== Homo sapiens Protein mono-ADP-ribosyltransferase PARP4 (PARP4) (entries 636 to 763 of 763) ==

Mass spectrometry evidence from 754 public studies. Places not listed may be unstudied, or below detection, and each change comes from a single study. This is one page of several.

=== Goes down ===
- immortalized human KM155C25 skeletal muscle satellite cells; differentiation day 2 (48 h) vs proliferating myoblasts (day -1): 1.4x (n=3)
- fresh-frozen tumour tissue from patients with liver or bile duct cancers; hepatocellular carcinoma vs intrahepatic cholangiocarcinoma on normal liver: 3.4x (n=6)
- formalin-fixed paraffin-embedded liver tissue from patients with hepatocellular carcinoma; lymphocyte-rich hepatocellular carcinoma vs adjacent normal tissue: 1.9x (n=13)
- human LNCaP prostate cancer cells vs human RWPE-1 benign prostate epithelial cells; LNCaP prostate cancer cells vs benign RWPE-1 cells, both in MEM: 4.1x (n=3)
- early-stage non-small cell lung cancer tumours; squamous cell carcinoma vs adenocarcinoma: 1.4x (n=32)
- early-stage non-small cell lung cancer tumours; large cell neuroendocrine carcinoma vs adenocarcinoma: 1.6x (n=10)
- primary non-small cell lung tumours from patients; squamous cell carcinoma vs adenocarcinoma: 2.2x (n=24)
- soluble nuclear fraction of human MB135 myoblasts with inducible PABPN1 Ala16; doxycycline-induced expanded PABPN1 (Ala16) vs vehicle: 1.5x (n=3)
- human NB1 neuroblastoma cells; ALKAL2 with lorlatinib vs ALKAL2 alone, 24 h: 1.6x (n=2)
- human pancreatic ductal adenocarcinoma cells; sotorasib plus JWJ-01-306 vs sotorasib alone (5 days): 1.6x (n=3)
- human PaTu-8902 pancreatic cancer cells; 5 uM brequinar (24 h) vs DMSO: 1.4x (n=3)
- human PaTu-8902 pancreatic cancer cells; 500 nM brequinar (7 days) vs DMSO: 1.5x (n=3)
- human PaTu-8902 pancreatic cancer cells; 5 uM brequinar (7 days) vs DMSO: 1.8x (n=3)
- human PaTu-8988T pancreatic cancer cells; 500 nM brequinar (24 h) vs DMSO: 1.4x (n=3)
- human PaTu-8988T pancreatic cancer cells; 5 uM brequinar (24 h) vs DMSO: 1.9x (n=3)
- human PC3 prostate cancer cells vs human RWPE-1 benign prostate epithelial cells; PC3 prostate cancer cells vs benign RWPE-1 cells, both in MEM: 1.8x (n=3)
- human PC3 cells; compound T (48 h) vs DMSO: 3.3x (n=3)
- primary human hepatocytes in culture; diclofenac (6 h) vs untreated: 1.7x (n=3)
- human ReNcell neural stem cells differentiated into neurons; day 3 vs day 0 of neuronal induction, 3D culture: 1.4x (n=2)
- human ReNcell neural stem cells differentiated into neurons; day 8 vs day 0 of neuronal induction, 3D culture: 1.4x (n=2)
- human ReNcell neural stem cells differentiated into neurons; day 18 vs day 0 of neuronal induction, 3D culture: 1.4x (n=2)
- human RWPE-1 benign prostate epithelial cells; KSFM vs MEM culture medium in RWPE-1 cells: 1.7x (n=3)
- in vitro differentiated human SGBS adipocytes; rosiglitazone vs DMSO (8 days): 1.5x (n=3)
- human U-2 OS osteosarcoma cells; 32 °C vs 37 °C in non-silencing control cells: 2.3x (n=4)

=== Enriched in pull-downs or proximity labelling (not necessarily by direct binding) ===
- anti-V5 pull-downs from human A549 cells expressing doxycycline-induced V5-tagged proteins; V5-MSR1 pull-down vs V5-EGFP pull-down, both after IFNα: quantified only in MSR1 IFN (n=3)
- streptavidin pull-downs of biotinylated proteins from human cells with doxycycline-inducible TurboID fusions; RAF1 catalytic domain-TurboID vs GFP-TurboID, both in full medium: 3.9x (n=3)
- streptavidin pull-downs of biotinylated proteins from human cells with doxycycline-inducible TurboID fusions; RAF1 catalytic domain-TurboID vs GFP-TurboID, both serum starved for 20 h: 2.7x (n=3)
- streptavidin pull-downs of biotinylated proteins from human cells with doxycycline-inducible TurboID fusions; RAF1 catalytic domain-TurboID vs GFP-TurboID, both amino acid starved for 30 min: 4x (n=3)
- immunoprecipitates from DSP-crosslinked human HCT116 cells; anti-Protrudin immunoprecipitation vs no-antibody control: quantified only in Protrudin IP (n=3)
- streptavidin pull-downs of biotinylated proteins from human HCT116 cells expressing endogenous miniTurbo fusions; TOM20-miniTurbo BioID vs CPT1A-miniTurbo BioID control: 2.4x (n=2)
- immunoprecipitates from human HCT116 colon carcinoma cells; anti-p62 immunoprecipitation vs IgG control, parental cells with bafilomycin A1: quantified only in WT p62 BafA1 (n=4)
- immunoprecipitates from human HCT116 colon carcinoma cells; anti-p62 immunoprecipitation vs IgG control, trisomy 13 cells with bafilomycin A1: quantified only in 13/3 p62 BafA1 (n=4)
- streptavidin pull-downs of APEX2-labelled proteins from doxycycline-induced human HEK293T cells expressing APEX2 fusion constructs; wild-type TTP-APEX2 pull-down vs GFP-APEX2 control: 2.3x (n=3)
- anti-FLAG pull-downs from human umbilical vein endothelial cells (HUVECs) transduced with adenovirus; FLAG-YAP S127A pull-down vs GFP control pull-down: 98x (n=3)
- streptavidin pull-downs of biotinylated proteins from human MRC-5/hTERT lung fibroblasts expressing TurboID fusions; TYK2-TurboID vs TurboID-GFP-NES, no IFN-α2: 17x (n=3)
- streptavidin pull-downs of biotinylated proteins from human MRC-5/hTERT lung fibroblasts expressing TurboID fusions; TYK2-TurboID vs TurboID-GFP-NES, both with IFN-α2 for 20 min: 11x (n=3)
- streptavidin pull-downs of biotinylated proteins from human MRC-5/hTERT lung fibroblasts expressing TurboID fusions; TYK2-TurboID vs TurboID-GFP-NES, both with IFN-α2 for 120 min: 5.7x (n=3)
- anti-IgG, anti-CXXC1 and anti-SETD1 immunoprecipitations from human multiple myeloma cells; CXXC1 pull-down vs IgG control: quantified only in CXXC1 IP (n=4)
- RIME pull-downs from human OCI-Ly7 lymphoma cells; anti-BCOR pull-down vs rabbit IgG, DMSO-treated cells: quantified only in BCOR DMSO (n=4)
- streptavidin pull-downs from human U2OS cells expressing myc-BirA* constructs; myc-BirA*-TLE3 proximity labelling vs myc-BirA* alone: 2.5x (n=2)
- streptavidin pull-downs of APEX-biotinylated proteins from tetracycline-induced human U2OS cells under sodium arsenate stress; G3BP1-APEX vs NES-APEX pull-down, both with DMSO and arsenate stress: 2.2x (n=3)
- streptavidin pull-downs of APEX-biotinylated proteins from tetracycline-induced human U2OS cells under sodium arsenate stress; G3BP1-APEX vs NES-APEX pull-down, both with QUMA-1 and arsenate stress: 2.8x (n=4)
- streptavidin pull-downs of biotinylated proteins from human U87-MG cells expressing doxycycline-induced MX2 constructs with TurboID; MX2-TurboID fusion vs TurboID released from MX2 (T2A control), no interferon: 5.2x (n=4)
- streptavidin pull-downs of biotinylated proteins from human U87-MG cells expressing doxycycline-induced MX2 constructs with TurboID; MX2-TurboID fusion vs TurboID released from MX2 (T2A control), both infected with HSV-1: 4.8x (n=4)

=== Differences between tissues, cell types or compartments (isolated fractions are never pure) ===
- Homo sapiens; embryonal carcinoma cells vs foreskin fibroblasts: 14x lower (n=3)
- Homo sapiens A549 cells; late vs early endosomes, infected without amphotericin B: 1.9x higher (n=3)
- Homo sapiens extracellular vesicles; adipocyte-fraction EVs vs stromal vascular fraction EVs: 15x higher (n=11)
- Homo sapiens CD4+ T cells; nucleus vs cytosol, resting cells: 3.8x lower (n=3)
- Homo sapiens CD4+ T cells; membrane/organelle fraction vs cytosol, resting cells: 3x lower (n=3)
- conditioned medium of human DiFi colorectal cancer cells; exomeres vs extracellular vesicle pellet, 2D culture: quantified only in EV pellet 2D (n=3)
- conditioned medium of human DiFi colorectal cancer cells; supermeres vs extracellular vesicle pellet, 2D culture: quantified only in EV pellet 2D (n=3)
- conditioned medium of human DiFi colorectal cancer cells; exomeres vs extracellular vesicle pellet, 3D culture: quantified only in EV pellet 3D (n=3)
- conditioned medium of human DiFi colorectal cancer cells; supermeres vs extracellular vesicle pellet, 3D culture: quantified only in EV pellet 3D (n=3)
- Homo sapiens; embryonic stem cells vs foreskin fibroblasts: 7.6x lower (n=3)
- Homo sapiens; fibroblasts vs iPSCs: 5.5x higher (n=3)
- Homo sapiens; foreskin fibroblasts vs H9 embryonic stem cells: 3.4x higher (n=3)
- Homo sapiens; foreskin fibroblasts vs HS980 embryonic stem cells: 3.1x higher (n=3)
- Homo sapiens; HCT116 vs HCT15 cells, both with BSA vehicle: 2x higher (n=6)
- Homo sapiens; hepatic stellate cells vs hepatocytes: 26x higher (n=3)
- Homo sapiens; HLE cells vs PH5CH hepatocytes: 2.2x higher (n=3)
- Homo sapiens; HT-29 cells vs iPSCs: 4.7x higher (n=3)
- Homo sapiens; HUVECs vs iPSCs: 33x higher (n=3)
- Homo sapiens; liver sinusoidal endothelial cells vs hepatocytes: 35x higher (n=3)
- Homo sapiens; low-density vs normal-density neutrophils, both from G-CSF-treated donors: 1.9x lower (n=6)
- extracellular vesicles from human MDA-MB-231 breast cancer cells; MoVes vs small EVs: 2.3x lower (n=3)
- Homo sapiens; ductal organoids vs exocrine tissue: 4.3x higher (n=2)
- Homo sapiens; stroma vs tumor epithelium: 3.9x lower (n=15)
- Homo sapiens; RKO cells vs iPSCs: 1.7x higher (n=3)
- Homo sapiens trophectoderm stem cells; extracellular vesicles vs whole cell lysate: 1.9x higher (n=6)

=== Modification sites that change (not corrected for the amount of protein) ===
- S1186 phosphorylation (Q9UKK3): human cardiac myocytes (HCM) in culture; 10% serum (10 min) vs untreated: 6.6x higher (n=4)
- S1186 phosphorylation (Q9UKK3): human DLD-1 cells; 10% serum (10 min) vs untreated: 26x higher (n=4)
- S1186 phosphorylation (Q9UKK3): human HaCaT cells; 10% serum (10 min) vs untreated: 4.6x higher (n=4)
- S1186 phosphorylation (Q9UKK3): human ML-1 cells; 10% serum (10 min) vs untreated: 5.4x higher (n=4)
- S1186 phosphorylation (Q9UKK3): human retinal pigment epithelial cells; USP7 inhibitor (2 h) vs untreated: 1.4x higher (n=3)
- S1186 phosphorylation (Q9UKK3): human retinal pigment epithelial cells; USP7 inhibitor (4 h) vs untreated: 1.5x higher (n=2)
- S1186 phosphorylation (Q9UKK3): human retinal pigment epithelial cells; okadaic acid vs untreated: 3.1x higher (n=3)
- S1186 phosphorylation (Q9UKK3): human WM239a melanoma cells stably expressing BRAF V600E; trametinib (1 µM, 2 h) vs DMSO: 7.4x lower (n=4)
- S122 phosphorylation (Q9UKK3): differentiated human SGBS adipocytes at day 12; 2 µM rosiglitazone vs solvent control: 2.1x lower (n=4)
- S1223 phosphorylation (Q9UKK3): human cardiac myocytes (HCM) in culture; 10% serum (10 min) vs untreated: 3.7x lower (n=4)
- S1223 phosphorylation (Q9UKK3): human retinal pigment epithelial cells; okadaic acid vs untreated: 3.1x higher (n=3)
- S1227 phosphorylation (Q9UKK3): human cardiac myocytes (HCM) in culture; 10% serum (10 min) vs untreated: 2.2x higher (n=4)
- S1227 phosphorylation (Q9UKK3): human HaCaT cells; 10% serum (10 min) vs untreated: 18x higher (n=4)
- S1227 phosphorylation (Q9UKK3): human RPE-1 retinal pigment epithelial cells; DYRK1A(WT)-SFB overexpression vs parental: 1.7x higher (n=4)
- S1227 phosphorylation (Q9UKK3): human RPE-1 retinal pigment epithelial cells; kinase-dead DYRK1A(K188R)-SFB vs wild-type DYRK1A-SFB overexpression: 1.7x lower (n=4)
- S1236 phosphorylation (Q9UKK3): human BL-2 Burkitt lymphoma cells; 30 min anti-IgM stimulation vs unstimulated, both with DMSO solvent: 1.5x higher (n=2)
- S1236 phosphorylation (Q9UKK3): human cardiac myocytes (HCM) in culture; 10% serum (10 min) vs untreated: 2x lower (n=4)
- S1288 phosphorylation (Q9UKK3): human HaCaT cells; 10% serum (10 min) vs untreated: 2.4x higher (n=4)
- S1288 phosphorylation (Q9UKK3): human PANC-1 pancreatic carcinoma cells; vvDD-IL2 vaccinia virus infection vs mock: 1.4x lower (n=4)
- S1335 phosphorylation (Q9UKK3): human cardiac myocytes (HCM) in culture; 10% serum (10 min) vs untreated: 1.7x lower (n=4)
- S1335 phosphorylation (Q9UKK3): human HaCaT cells; 10% serum (10 min) vs untreated: 2x lower (n=4)
- S1335 phosphorylation (Q9UKK3): human HCT116 cells; Salmonella infection (30 min) vs uninfected: 1.6x lower (n=3)
- S1335 phosphorylation (Q9UKK3): human OE19 oesophageal adenocarcinoma cells; lapatinib (24 h) vs DMSO: 2.1x higher (n=3)
- S1335 phosphorylation (Q9UKK3): human retinal pigment epithelial cells; okadaic acid vs untreated: 1.7x higher (n=3)
- S1335 phosphorylation (Q9UKK3): human RPE1 epithelial cells; DYRK1B-SFB overexpression (doxycycline, 36 h) vs DYRK1B control line: 2.1x higher (n=2)
- S1335 phosphorylation (Q9UKK3): human RPE-1 retinal pigment epithelial cells; DYRK1A(WT)-SFB overexpression vs parental: 5.1x higher (n=4)
- S1335 phosphorylation (Q9UKK3): human RPE-1 retinal pigment epithelial cells; kinase-dead DYRK1A(K188R)-SFB vs wild-type DYRK1A-SFB overexpression: 4.4x lower (n=4)
- S1338 phosphorylation (Q9UKK3): human retinal pigment epithelial cells; okadaic acid vs untreated: 2.1x higher (n=3)
- S1340 phosphorylation (Q9UKK3): human RPE-1 retinal pigment epithelial cells; DYRK1A(WT)-SFB overexpression vs parental: 6.1x higher (n=4)
- S1340 phosphorylation (Q9UKK3): human RPE-1 retinal pigment epithelial cells; kinase-dead DYRK1A(K188R)-SFB vs wild-type DYRK1A-SFB overexpression: 4.8x lower (n=4)
- S1434 phosphorylation (Q9UKK3): human cardiac myocytes (HCM) in culture; 10% serum (10 min) vs untreated: 3.5x higher (n=4)
- S1434 phosphorylation (Q9UKK3): human pancreatic islets from an organ donor; GLP-1 (100 nM) vs buffer with 10 mM glucose: 2.3x higher (n=4)
- S1507 phosphorylation (Q9UKK3): human cardiac myocytes (HCM) in culture; 10% serum (10 min) vs untreated: 2.7x lower (n=4)
- S1507 phosphorylation (Q9UKK3): human retinal pigment epithelial cells; USP7 inhibitor (2 h) vs untreated: 3.2x lower (n=3)
- S1507 phosphorylation (Q9UKK3): human retinal pigment epithelial cells; USP7 inhibitor (4 h) vs untreated: 3x lower (n=2)
- S1713 phosphorylation (Q9UKK3): human HCT116 cells; Salmonella infection (2 h) vs uninfected: 2x lower (n=3)
- S1713 phosphorylation (Q9UKK3): human OE19 oesophageal adenocarcinoma cells; lapatinib (24 h) vs DMSO: 1.9x higher (n=3)
- S1713 phosphorylation (Q9UKK3): human SW-480 colorectal adenocarcinoma cells; LB-100 (4 µM, 12 h) vs untreated: 2.6x higher (n=4)
- S1722 phosphorylation (Q9UKK3): human cardiac myocytes (HCM) in culture; 10% serum (10 min) vs untreated: 2.3x higher (n=4)
- S1722 phosphorylation (Q9UKK3): human HaCaT cells; 10% serum (10 min) vs untreated: 17x higher (n=4)
- S1722 phosphorylation (Q9UKK3): mononuclear cells from acute myeloid leukemia patient blood, snap-frozen; overnight delay vs direct processing, both snap-frozen: quantified only in overnight, snap-frozen (n=2)
- S1722 phosphorylation (Q9UKK3): human OVCAR5 ovarian cancer cells; cisplatin for 24 h vs untreated, V5-CT45 cells: 1.5x lower (n=4)
- S1722 phosphorylation (Q9UKK3): human retinal pigment epithelial cells; okadaic acid vs untreated: 5.7x higher (n=3)
- S1722 phosphorylation (Q9UKK3): human SW-480 colorectal adenocarcinoma cells; LB-100 (4 µM, 12 h) vs untreated: 2.8x higher (n=4)
- T101 phosphorylation (Q9UKK3): washed blood platelets from healthy adult volunteers; CRP-XL (10 µg/ml, 5 min) vs resting: 1.3x lower (n=5)
- T101 phosphorylation (Q9UKK3): human NCI-H358 lung cancer cells; MRTX1257 (24 h) vs DMSO: 1.3x higher (n=4)
- T101 phosphorylation (Q9UKK3): human OE19 oesophageal adenocarcinoma cells; lapatinib (24 h) vs DMSO: 2.3x higher (n=3)
- T101 phosphorylation (Q9UKK3): human RPE1 epithelial cells; DYRK1B-SFB overexpression (doxycycline, 36 h) vs DYRK1B control line: 2.5x higher (n=2)
- T101 phosphorylation (Q9UKK3): human RPE-1 retinal pigment epithelial cells; DYRK1A(WT)-SFB overexpression vs parental: 3.9x higher (n=4)
- T101 phosphorylation (Q9UKK3): human RPE-1 retinal pigment epithelial cells; kinase-dead DYRK1A(K188R)-SFB vs wild-type DYRK1A-SFB overexpression: 4.4x lower (n=4)
- T101 phosphorylation (Q9UKK3): differentiated human SGBS adipocytes at day 12 vs human SGBS preadipocytes; differentiated adipocytes (solvent) vs preadipocytes: 2.2x lower (n=4)
- T101 phosphorylation (Q9UKK3): human SW837 colorectal cancer cells; MRTX1257 (72 h) vs DMSO: 1.4x higher (n=4)
- T115 phosphorylation (Q9UKK3): differentiated human SGBS adipocytes at day 12; 2 µM rosiglitazone vs solvent control: 2.3x lower (n=4)
- T124 phosphorylation (Q9UKK3): differentiated human SGBS adipocytes at day 12; 2 µM rosiglitazone vs solvent control: 5.7x lower (n=4)
- T1494 phosphorylation (Q9UKK3): human HCT116 cells; Salmonella infection (30 min) vs uninfected: 1.6x higher (n=3)
- T1494 phosphorylation (Q9UKK3): differentiated human SGBS adipocytes at day 12; 2 µM rosiglitazone vs solvent control: 1.8x lower (n=4)
- T333 phosphorylation (Q9UKK3): human BL-2 Burkitt lymphoma cells; 30 min anti-IgM stimulation vs unstimulated, both with DMSO solvent: 2.9x higher (n=2)
- T333 phosphorylation (Q9UKK3): human PANC-1 pancreatic carcinoma cells; vvDD-IL2 vaccinia virus infection vs mock: 1.8x lower (n=4)
- T333 phosphorylation (Q9UKK3): human retinal pigment epithelial cells; okadaic acid vs untreated: 2.7x higher (n=3)